# sipS (Signal peptidase I S), Bacillus subtilis

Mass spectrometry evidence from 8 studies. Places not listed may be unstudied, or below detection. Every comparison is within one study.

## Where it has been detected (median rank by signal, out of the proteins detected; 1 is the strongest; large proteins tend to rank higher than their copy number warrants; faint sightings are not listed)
  pellicle biofilm  rank 1000 of 2500 (1 study)
  spores  rank 750 of 1300 (1 study)
  cultured cells  rank 1000 of 1700 (6 studies, 260 to 1100)